## Rat kidney tubules compared with glomeruli after ex vivo perifusion (1 to 267 of 1604)

Glomeruli and tubules were prepared from the kidneys of the same animals. Glomeruli were collected by sieving, and tubules by collagenase digestion of kidney slices. Both were kept in perifusion chambers that continuously supply living tissue with buffer, and their proteins were then compared. Glomeruli filter the blood, while tubules reabsorb and secrete solutes along the nephron.

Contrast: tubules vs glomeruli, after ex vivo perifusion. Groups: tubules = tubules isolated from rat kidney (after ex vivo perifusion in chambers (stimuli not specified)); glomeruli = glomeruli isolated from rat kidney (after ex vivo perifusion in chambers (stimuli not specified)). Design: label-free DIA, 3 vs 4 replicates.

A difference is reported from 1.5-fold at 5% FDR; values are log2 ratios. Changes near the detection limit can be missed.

Of 5938 proteins tested, 768 were higher and 836 lower in “tubules” than in “glomeruli”.

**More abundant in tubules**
• Ube2g2 E2 ubiquitin-conjugating enzyme [B2RYD0]  +11.3, 2/2 agree
• Mt1 Metallothionein-1 [P02803]  +9.0, 3/3 agree
• Acot4 Acyl-CoA thioesterase 4 [D3ZIQ1]  +5.6, 3/3 agree
• Etnppl Ethanolamine-phosphate phospho-lyase [M0R7F6]  +5.5, 3/3 agree
• Phyhipl Phytanoyl-CoA hydroxylase-interacting protein-like [Q6AYN4]  +5.5, 3/3 agree
• Klhl25 Kelch-like protein 25 [Q4KLM4]  +5.4, 3/3 agree
• Lmtk2 Lemur tyrosine kinase 2 [D3ZBH5]  +5.1, 3/3 agree
• Cltrn Collectrin [Q9ESG3]  +5.1, 3/3 agree
• Bsnd Barttin [Q8R2H3]  +4.9, 3/3 agree
• Atp13a3 Polyamine-transporting ATPase 13A3 [A0A8I6ADK9]  +4.8, 2/2 agree
• Idnk Probable gluconokinase [Q32PY9]  +4.6, 3/3 agree
• Upb1 Beta-ureidopropionase [Q03248]  +4.0, 3/3 agree
• Lpin3 phosphatidate phosphatase [A0A8J8YGA4]  +4.0, 3/3 agree
• Cndp1 Beta-Ala-His dipeptidase [Q66HG3]  +4.0, 3/3 agree
• Fuca2 Plasma alpha-L-fucosidase [Q6AYS4]  +4.0, 2/2 agree
• Stk39 STE20/SPS1-related proline-alanine-rich protein kinase [O88506]  +3.9, 2/2 agree
• Camsap3 Calmodulin regulated spectrin-associated protein family, member 3 [A0A8I6AFS8]  +3.8, 3/3 agree
• Sgk2 Serine/threonine-protein kinase Sgk2 [Q8R4U9]  +3.7, 3/3 agree
• Polg DNA polymerase subunit gamma-1 [Q9QYV8]  +3.7, 3/3 agree
• Apoa2 Apolipoprotein A-II [P04638]  +3.7, 3/3 agree
• Pcyt2 Ethanolamine-phosphate cytidylyltransferase [O88637]  +3.7, 3/3 agree
• Prps2 Ribose-phosphate pyrophosphokinase 2 [P09330]  +3.7, 3/3 agree
• Lamtor2 Late endosomal/lysosomal adaptor, MAPK and MTOR activator 2 [A0A1B0GWT7]  +3.6, 3/3 agree
• Serpinb8 Serpin family B member 8 [D3ZHB5]  +3.6, 3/3 agree
• Hps1 HPS1, biogenesis of lysosomal organelles complex 3 subunit 1 [A0A8I6AEI1]  +3.6, 2/2 agree
• Mtrr Methionine synthase reductase [Q498R1]  +3.5, 3/3 agree
• Serpinb1a Leukocyte elastase inhibitor A [Q4G075]  +3.5, 3/3 agree
• Ctsh Pro-cathepsin H [P00786]  +3.5, 3/3 agree
• Aqp2 Aquaporin-2 [P34080]  +3.4, 3/3 agree
• Arfgef3 ARFGEF family member 3 [A0A8I5ZMK5]  +3.4, 3/3 agree
• Calb1 Calbindin [P07171]  +3.4, 3/3 agree
• Gstm7 Glutathione S-transferase Mu 7 [P08009]  +3.4, 3/3 agree
• Slc17a5 Sialin [Q5Q0U0]  +3.4, 3/3 agree
• Slc6a20b Transporter [A0A8I6AX01]  +3.4, 3/3 agree
• Muc1 Mucin-1 [A0A8I6GM17]  +3.4, 3/3 agree
• Sult1b1 Sulfotransferase 1B1 [P52847]  +3.3, 3/3 agree
• Obp3 Alpha-2u globulin PGCL4 [Q78E14]  +3.3, 3/3 agree
• Slc9a3 Sodium/hydrogen exchanger 3 [P26433]  +3.3, 3/3 agree
• Rap1gap Rap1 GTPase-activating protein [F1LV89]  +3.3, 3/3 agree
• Pmpcb Mitochondrial-processing peptidase subunit beta [Q03346]  +3.3, 3/3 agree
• Phyhd1 Phytanoyl-CoA dioxygenase domain-containing protein 1 [Q5BJP9]  +3.3, 3/3 agree
• Fah Fumarylacetoacetase [P25093]  +3.2, 3/3 agree
• Map7 Microtubule-associated protein 7 [A0A8I6GKH8]  +3.2, 3/3 agree
• Ndrg2 Protein NDRG2 [Q8VBU2]  +3.2, 3/3 agree
• Sult1a1 Sulfotransferase 1A1 [P17988]  +3.1, 3/3 agree
• Acbd4 Acyl-CoA-binding domain-containing protein 4 [Q6DGF9]  +3.1, 3/3 agree
• Nmrk1 Nicotinamide riboside kinase 1 [Q6AY91]  +3.1, 3/3 agree
• Frrs1 Ferric-chelate reductase 1 [A0A8I6A2I6]  +3.1, 3/3 agree
• Anks4b Ankyrin repeat and sterile alpha motif domain containing 4B [B2GV19]  +3.0, 3/3 agree
• Me1 NADP-dependent malic enzyme [P13697]  +3.0, 3/3 agree
• Pgpep1 Pyroglutamyl-peptidase 1 [Q76IC5]  +3.0, 3/3 agree
• Aspa Aspartoacylase [Q9R1T5]  +3.0, 3/3 agree
• Rab17 RAB17, member RAS oncogene family [B2RZ46]  +3.0, 3/3 agree
• Bnip3 BCL2 interacting protein 3 [Q9ET45]  +3.0, 3/3 agree
• Zfyve9 Zinc finger FYVE domain-containing protein [D3ZDC7]  +3.0, 3/3 agree
• Mpv17l MPV17 mitochondrial inner membrane protein like [D4A908]  +2.9, 3/3 agree
• Kif12 Kinesin-like protein [G3V6Y3]  +2.9, 3/3 agree
• Ccdc127 Coiled-coil domain-containing protein 127 [Q6PEB9]  +2.9, 3/3 agree
• Abhd14a Protein ABHD14A [Q5I0C4]  +2.9, 3/3 agree
• Acat2 Acetyl-CoA acetyltransferase, cytosolic [Q5XI22]  +2.9, 3/3 agree
• Psat1 Phosphoserine aminotransferase [A0A0G2K931]  +2.9, 3/3 agree
• Ppp2r1b Serine/threonine-protein phosphatase 2A 65 kDa regulatory subunit A beta isoform [Q4QQT4]  +2.9, 3/3 agree
• Acss2 Propionate--CoA ligase [A0A8I6GJ11]  +2.9, 3/3 agree
• Atp6v1g1 V-type proton ATPase subunit G [A0A8I6B3N3]  +2.9, 3/3 agree
• Stx17 Syntaxin-17 [Q9Z158]  +2.8, 3/3 agree
• Csad Cysteine sulfinic acid decarboxylase [Q64611]  +2.8, 3/3 agree
• Cth Cystathionine gamma-lyase [P18757]  +2.8, 3/3 agree
• P02761 Major urinary protein  +2.8, 3/3 agree
• Pfkfb2 6-phosphofructo-2-kinase/fructose-2,6-bisphosphatase 2 [Q9JJH5]  +2.8, 3/3 agree
• Slc22a5 Organic cation/carnitine transporter 2 [O70594]  +2.8, 3/3 agree
• Sord Sorbitol dehydrogenase [P27867]  +2.8, 3/3 agree
• Gclc Glutamate--cysteine ligase catalytic subunit [P19468]  +2.8, 3/3 agree
• Pck1 Phosphoenolpyruvate carboxykinase, cytosolic [GTP] [P07379]  +2.8, 3/3 agree
• Cdk18 Cyclin-dependent kinase 18 [O35832]  +2.8, 3/3 agree
• Rbm47 RNA-binding protein 47 [Q66H68]  +2.8, 3/3 agree
• Akr1c12l1 NADP-dependent oxidoreductase domain-containing protein [A0A8J8YPV6]  +2.7, 3/3 agree
• Pacsin1 Protein kinase C and casein kinase substrate in neurons protein 1 [Q9Z0W5]  +2.7, 3/3 agree
• Pah Phenylalanine-4-hydroxylase [P04176]  +2.7, 3/3 agree
• Sorl1 Sortilin-related receptor [P0DSP1]  +2.7, 3/3 agree
• Aftph Aftiphilin [D3ZQQ1]  +2.7, 3/3 agree
• Tkfc Triokinase/FMN cyclase [Q4KLZ6]  +2.6, 3/3 agree
• Pkp3 Plakophilin 3 [A0A8I5YBE4]  +2.6, 3/3 agree
• Sh3yl1 SH3 domain-containing YSC84-like protein 1 [B0BNA1]  +2.6, 3/3 agree
• Espn Espin [Q63618]  +2.6, 3/3 agree
• Rogdi Protein rogdi homolog [Q4V7D2]  +2.6, 3/3 agree
• Bhmt Betaine--homocysteine S-methyltransferase 1 [O09171]  +2.6, 3/3 agree
• Pts 6-pyruvoyl tetrahydrobiopterin synthase [P27213]  +2.6, 3/3 agree
• Rgn Regucalcin [Q03336]  +2.6, 3/3 agree
• Srcin1 SRC kinase signaling inhibitor 1 [Q9QXY2]  +2.6, 3/3 agree
• Stard10 StAR-related lipid transfer domain containing 10 [Q5BJN1]  +2.6, 3/3 agree
• Ugt2b7 UDP-glucuronosyltransferase 2B7 [Q62789]  +2.6, 3/3 agree
• Gorasp2 Golgi reassembly-stacking protein 2 [Q9R064]  +2.5, 3/3 agree
• Aamdc Adipogenesis associated, Mth938 domain containing [A0A8I6GHU8]  +2.5, 3/3 agree
• Slc12a1 Solute carrier family 12 member 1 [P55016]  +2.5, 3/3 agree
• Ppp1r1a Protein phosphatase 1 regulatory subunit 1A [P19103]  +2.5, 3/3 agree
• Rufy3 Protein RUFY3 [Q5FVJ0]  +2.5, 3/3 agree
• Sult1c2a Sulfotransferase 1C2A [Q9WUW9]  +2.5, 3/3 agree

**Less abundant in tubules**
• Cdc42ep2 Cdc42 effector protein 2 [Q5PQP4]  -14.1, 2/2 agree
• Mras Ras-related protein M-Ras [P97538]  -11.4, 3/3 agree
• Vamp5 Vesicle-associated membrane protein 5 [Q9Z2J5]  -10.3, 2/2 agree
• Mideas Mitotic deacetylase associated SANT domain protein [D4ACA6]  -8.2, 2/2 agree
• Cd14 Monocyte differentiation antigen CD14 [Q63691]  -8.0, 2/2 agree
• Mmrn2 Multimerin 2 [D4ABX6]  -7.8, 2/2 agree
• Emilin1 Elastin microfibril interfacer 1 [D3Z9E1]  -7.7, 3/3 agree
• Matn1 Matrilin 1 [Q5XI24]  -7.3, 2/2 agree
• Fn1 Fibronectin [P04937]  -7.1, 3/3 agree
• C4bpb C4b-binding protein beta chain [Q63515]  -7.0, 2/2 agree
• Cd55 CD55 molecule (Cromer blood group) [A0A8I5XWT0]  -6.8, 2/2 agree
• Agrn Agrin [P25304]  -6.5, 3/3 agree
• Nid1 Nidogen-1 [P08460]  -6.3, 3/3 agree
• Arhgap45 Rho GTPase activating protein 45 [A0A8I5ZKS6]  -6.0, 2/2 agree
• LOC100911413 Scavenger receptor cysteine-rich domain-containing protein DMBT1 [F1LVL9]  -5.9, 3/3 agree
• Crb2 Crumbs cell polarity complex component 2 [D4A3W2]  -5.4, 3/3 agree
• Syde1 Rho GTPase-activating protein SYDE1 [D3ZZN9]  -5.4, 2/2 agree
• Tnc Tenascin C [A0A0G2K1L0]  -5.4, 2/2 agree
• Ophn1 Oligophrenin-1 [P0CAX5]  -5.4, 2/2 agree
• Lum Lumican [P51886]  -5.3, 3/3 agree
• Eif2ak4 eIF-2-alpha kinase GCN2 [D4A7V9]  -5.3, 2/2 agree
• Cspg4 Chondroitin sulfate proteoglycan 4 [Q00657]  -5.2, 2/2 agree
• Plvap Plasmalemma vesicle-associated protein [Q9WV78]  -5.2, 3/3 agree
• Gja1 Gap junction alpha-1 protein [P08050]  -5.2, 3/3 agree
• Nfyc Nuclear transcription factor Y subunit gamma [Q62725]  -5.2, 2/2 agree
• Ano1 Anoctamin [A0A8I5ZNW7]  -5.1, 2/2 agree
• Fcn1 Ficolin-1 [Q9WTS8]  -5.1, 3/3 agree
• Cnot11 CCR4-NOT transcription complex subunit 11 [B0BNA9]  -4.9, 2/2 agree
• Col4a2 Collagen type IV alpha 2 chain [F1M6Q3]  -4.9, 3/3 agree
• Kif13a Kinesin family member 13A [D3ZM20]  -4.9, 2/2 agree
• Hecw2 HECT-type E3 ubiquitin transferase [D4ADD3]  -4.9, 2/2 agree
• Synm Synemin [G3V9G5]  -4.7, 3/3 agree
• Col18a1 Collagen type XVIII alpha 1 chain [A0A8I6GLR1]  -4.7, 3/3 agree
• Fgg Fibrinogen gamma chain [P02680]  -4.7, 3/3 agree
• St3gal1 CMP-N-acetylneuraminate-beta-galactosamide-alpha-2,3-sialyltransferase 1 [A0A1W2Q5Z7]  -4.7, 2/2 agree
• Dlc1 Rho GTPase-activating protein 7 [Q63744]  -4.6, 2/2 agree
• Ltbp1 Latent-transforming growth factor beta-binding protein 1 [Q00918]  -4.6, 3/3 agree
• Fbln5 Fibulin-5 [Q9WVH8]  -4.5, 3/3 agree
• C4bpa C4b-binding protein alpha chain [Q63514]  -4.5, 3/3 agree
• Sema3g Semaphorin 3G [F1LNH0]  -4.5, 3/3 agree
• P2rx7 P2X purinoceptor 7 [Q64663]  -4.5, 3/3 agree
• Fgl2 Fibrinogen-like 2 [G3V7P2]  -4.4, 3/3 agree
• Tnxb Tenascin-X [A0A8I6AJ44]  -4.4, 2/2 agree
• Adgra2 Adhesion G protein-coupled receptor A2 [D4ADC7]  -4.4, 2/2 agree
• Clu Clusterin [P05371]  -4.4, 3/3 agree
• Plet1 Placenta-expressed transcript 1 protein [Q5HZW7]  -4.3, 3/3 agree
• Hrg Histidine-rich glycoprotein [Q99PS8]  -4.3, 2/2 agree
• Pros1 Vitamin K-dependent protein S [P53813]  -4.2, 2/2 agree
• Arap3 ArfGAP with RhoGAP domain, ankyrin repeat and PH domain 3 [A0A0G2JVX3]  -4.2, 3/3 agree
• Inhbe Inhibin beta E chain [O88959]  -4.2, 3/3 agree
• Cep135 Centrosomal protein 135 [D3ZI35]  -4.2, 3/3 agree
• Ncam1 Neural cell adhesion molecule 1 [P13596]  -4.2, 3/3 agree
• Fgb Fibrinogen beta chain [P14480]  -4.2, 3/3 agree
• Itga2b Integrin subunit alpha 2b [A0A8I6GGN2]  -4.1, 2/2 agree
• Bpgm Phosphoglycerate mutase [Q6P6G4]  -4.1, 2/2 agree
• Pxdn Peroxidasin [A0A0G2JWB6]  -4.1, 3/3 agree
• Arhgap23 Rho GTPase activating protein 23 [F1M2D4]  -4.1, 2/2 agree
• Fga Fibrinogen alpha chain [P06399]  -4.1, 3/3 agree
• Ugt8 2-hydroxyacylsphingosine 1-beta-galactosyltransferase [Q09426]  -4.1, 3/3 agree
• Herc2 HECT-type E3 ubiquitin transferase [A0A0G2JUC9]  -4.1, 3/3 agree
• Cacna2d1 Voltage-dependent calcium channel subunit alpha-2/delta-1 [P54290]  -4.1, 2/2 agree
• P3h3 procollagen-proline 3-dioxygenase [A0AA76ENW5]  -4.0, 2/2 agree
• Mpo Myeloperoxidase [A0A0G2K1A2]  -4.0, 2/2 agree
• Daam2 Dishevelled associated activator of morphogenesis 2 [A0A8I6B158]  -4.0, 3/3 agree
• Masp2 Mannan-binding lectin serine protease 2 [Q9JJS8]  -4.0, 2/2 agree
• Nid2 Nidogen-2 [B5DFC9]  -4.0, 3/3 agree
• C4 Complement C4 [P08649]  -4.0, 2/2 agree
• Reck Reversion-inducing-cysteine-rich protein with kazal motifs [A0A0G2JZ40]  -3.9, 3/3 agree
• Magi2 Membrane-associated guanylate kinase, WW and PDZ domain-containing protein 2 [O88382]  -3.9, 3/3 agree
• Thbd Thrombomodulin [O35370]  -3.9, 3/3 agree
• Col4a1 Collagen type IV alpha 1 chain [F1MA59]  -3.9, 3/3 agree
• Gpx7 Glutathione peroxidase [D3ZQI1]  -3.9, 3/3 agree
• Npnt Nephronectin [A0A0G2K8C1]  -3.9, 3/3 agree
• Myo1g Myosin IG [A0A0G2K6E3]  -3.8, 2/2 agree
• Calcrl Calcitonin gene-related peptide type 1 receptor [Q63118]  -3.8, 3/3 agree
• Vtn Aa1018 [Q7TQ11]  -3.8, 3/3 agree
• Rnf214 Ring finger protein 214 [A0A8I6AH44]  -3.8, 3/3 agree
• A1i3 Alpha-1-inhibitor 3 [P14046]  -3.8, 3/3 agree
• Rps24-ps17 40S ribosomal protein S24 [A0A8I5Y191]  -3.8, 2/2 agree
• Plod2 Procollagen-lysine,2-oxoglutarate 5-dioxygenase 2 [Q811A3]  -3.8, 3/3 agree
• Thbs1 Thrombospondin 1 [A0A0G2JV24]  -3.8, 3/3 agree
• Coch Cochlin [B1H259]  -3.7, 3/3 agree
• Plxnb1 Plexin B1 [D3ZDX5]  -3.7, 2/2 agree
• Rasa3 Ras GTPase-activating protein 3 [Q9QYJ2]  -3.7, 3/3 agree
• Strn4 Striatin 4 [F1M6V8]  -3.7, 3/3 agree
• Ntn4 Netrin 4 [F1M4Q9]  -3.7, 2/2 agree
• Ank1 Ankyrin 1 [A0A8I5ZJ94]  -3.7, 3/3 agree
• Nphs1 Nephrin [Q9R044]  -3.7, 3/3 agree
• Mrc2 C-type mannose receptor 2 [Q4TU93]  -3.7, 2/2 agree
• Trpv2 Transient receptor potential cation channel subfamily V member 2 [Q9WUD2]  -3.7, 3/3 agree
• Srgap1 SLIT-ROBO Rho GTPase activating protein 1 [F1M287]  -3.6, 3/3 agree
• Acsl5 Long-chain-fatty-acid--CoA ligase 5 [O88813]  -3.6, 2/2 agree
• Nphs2 Podocin [Q8K4G9]  -3.6, 3/3 agree
• Robo2 Roundabout guidance receptor 2 [A0A0G2JZA1]  -3.6, 3/3 agree
• Phf14 PHD finger protein 14 [A0A0G2K7P2]  -3.6, 3/3 agree
• Nrp1 Neuropilin-1 [Q9QWJ9]  -3.6, 3/3 agree
• Dapk1 non-specific serine/threonine protein kinase [F1LNN8]  -3.6, 2/2 agree
• Sh3bp4 SH3 domain-binding protein 4 [Q9JJS5]  -3.6, 3/3 agree

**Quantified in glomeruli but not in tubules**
• Mamdc2 MAM domain containing 2 [F1M9P7]  4/4 replicates
• Vegfa Vascular endothelial growth factor A [P16612]  4/4 replicates
• Fxyd6 FXYD domain-containing ion transport regulator 6 [Q91XV6]  4/4 replicates
• Adamtsl5 ADAMTS-like 5 [A0A8I6GJQ1]  4/4 replicates
• Olfml2a Olfactomedin-like 2A [D3ZMR0]  4/4 replicates
• Mvb12a Multivesicular body subunit 12A [Q6P777]  4/4 replicates
• Cox4i2 Cytochrome c oxidase subunit 4 isoform 2, mitochondrial [Q91Y94]  4/4 replicates
• Rasl11a Ras-like protein family member 11A [Q6IMA3]  4/4 replicates
• Eln Elastin [Q99372]  4/4 replicates
• F9 Coagulation factor IX [P16296]  4/4 replicates
• Olfml3 Olfactomedin-like protein 3 [B0BNI5]  4/4 replicates
• Angptl6 Angiopoietin-like 6 [B2RYM1]  4/4 replicates
• Tram2 Translocating chain-associated membrane protein [F1LUA2]  4/4 replicates
• Igsf8 Immunoglobulin superfamily, member 8 [A0A140TAA1]  4/4 replicates
• Cdr2l Cerebellar degeneration-related protein 2-like [D4ABP3]  4/4 replicates
• Tmem204 Transmembrane protein 204 [Q5M962]  4/4 replicates
• Adamtsl4 ADAMTS-like protein 4 [Q4FZU4]  4/4 replicates
• Gpc6 Glypican 6 [A0A096MJY1]  4/4 replicates
• Zfp362 Zinc finger protein 362 [A0A8I5ZWA1]  4/4 replicates
• Tgfb1 Transforming growth factor beta-1 proprotein [P17246]  4/4 replicates
• Nxpe3 Neurexophilin and PC-esterase domain family, member 3 [D4ACA1]  4/4 replicates
• Entpd4 Ectonucleoside triphosphate diphosphohydrolase 4 [A0A0G2JX61]  4/4 replicates
• Armcx1 Armadillo repeat-containing X-linked protein 1 [Q5U310]  4/4 replicates
• Itih2 Inter-alpha-trypsin inhibitor heavy chain 2 [A0A8I5ZVC4]  4/4 replicates
• Zfp771 Zinc finger protein 771 [F1M1R7]  4/4 replicates
• Unc5b Netrin receptor UNC5B [O08722]  4/4 replicates
• Ca8 Carbonic anhydrase-related protein [Q5PPN4]  4/4 replicates
• Lipc Hepatic triacylglycerol lipase [P07867]  4/4 replicates
• Egfl7 Epidermal growth factor-like protein 7 [Q6AZ60]  4/4 replicates
• Loxl4 protein-lysine 6-oxidase [D4A9V5]  4/4 replicates
• Atp10d Phospholipid-transporting ATPase [D3ZN41]  4/4 replicates
• Thsd1 Thrombospondin type 1 domain containing 1 [D3ZW62]  4/4 replicates
• Spats2l SPATS2-like protein [Q5U2T3]  4/4 replicates
• Adamts13 ADAM metallopeptidase with thrombospondin type 1 motif, 13 [D4A0T9]  4/4 replicates
• C8a Complement C8 alpha chain [D3ZWD6]  4/4 replicates
• Fbln2 Fibulin 2 [G3V6X1]  4/4 replicates
• Col14a1 Collagen type XIV alpha 1 chain [D3ZZT9]  4/4 replicates
• Dnase1l3 Deoxyribonuclease gamma [O89107]  4/4 replicates
• Axl receptor protein-tyrosine kinase [A0A0G2K2H0]  4/4 replicates
• Kcnab2 Voltage-gated potassium channel subunit beta-2 [P62483]  4/4 replicates
• Ntng2 Netrin G2 [A0A8I6ADT9]  4/4 replicates
• Zmynd11 Zinc finger, MYND-type containing 11 [A0A8I6B3K8]  4/4 replicates
• Slc9a9 Sodium/hydrogen exchanger 9 [D4A7H1]  4/4 replicates
• Colec12 Collectin-12 [Q4V885]  4/4 replicates
• Pgm2l1 Phosphoglucomutase 2-like 1 [D3Z955]  4/4 replicates
• Tmcc2 Transmembrane and coiled-coil domain family 2 [D3ZE26]  4/4 replicates
• Plekho1 Pleckstrin homology domain-containing family O member 1 [Q5BJM5]  4/4 replicates
• Spata6 Spermatogenesis-associated protein 6 [Q99MU5]  4/4 replicates
• Cdc14a protein-tyrosine-phosphatase [A0A8I6B415]  4/4 replicates
• Grap GRB2-related adaptor protein [Q4KM68]  4/4 replicates
• Fgfr1 Fibroblast growth factor receptor 1 [Q04589]  4/4 replicates
• Tmtc1 dolichyl-phosphate-mannose--protein mannosyltransferase [D4A2M3]  4/4 replicates
• Lrch1 Leucine rich repeats and calponin homology domain containing 1 [A0A8I6AAA9]  4/4 replicates
• Flt4 Vascular endothelial growth factor receptor 3 [Q91ZT1]  4/4 replicates
• Slc39a10 Solute carrier family 39 member 10 [A0A1W2Q626]  4/4 replicates
• Gbp5 Guanylate binding protein 5 [F1M9F6]  4/4 replicates
• Ccdc80 Coiled-coil domain-containing protein 80 [Q6QD51]  4/4 replicates
• F5 Coagulation factor V [A0A0G2K3W2]  4/4 replicates
• Csgalnact1 Hexosyltransferase [B5DEY9]  4/4 replicates
• Anapc7 Anaphase promoting complex subunit 7 [D3ZIT4]  4/4 replicates
• Heca Hdc homolog, cell cycle regulator [F1M590]  4/4 replicates
• Gimap6 GTPase IMAP family member 6 [Q5FVN6]  4/4 replicates
• Wipf1 WAS/WASL-interacting protein family member 1 [Q6IN36]  4/4 replicates
• Cep295 Centrosomal protein of 295 kDa [A4L9P8]  4/4 replicates
• Ushbp1 Harmonin-binding protein USHBP1 [Q3T1I3]  4/4 replicates
• Uhrf2 E3 ubiquitin-protein ligase UHRF [D3ZK36]  4/4 replicates
• Cd93 Complement component C1q receptor [Q9ET61]  4/4 replicates
• Cd40 Tumor necrosis factor receptor superfamily member 5 [A0A8I6AHI1]  4/4 replicates
• Pik3r6 Phosphoinositide-3-kinase, regulatory subunit 6 [A0A8I6G942]  4/4 replicates
• Bcl10 B-cell lymphoma/leukemia 10 [Q9QYN5]  4/4 replicates
• Dmwd DM1 locus, WD repeat containing [M0RDT6]  4/4 replicates
• Cntnap1 Contactin-associated protein 1 [P97846]  4/4 replicates

Proteins higher in glomeruli include basement membrane and matrix components (fibronectin, nidogen-1, agrin), podocyte proteins such as Crb2, Syde1 and VEGF-A, endothelial Plvap and Multimerin 2, and the pericyte marker Cspg4. Proteins higher in tubules include collectrin, barttin, aquaporin-2 and the SPAK kinase Stk39, all of which belong to tubular transport. The two preparations were obtained differently, so collagenase digestion of tubules and blood retained in glomerular capillaries likely exaggerate the gap in matrix and plasma proteins.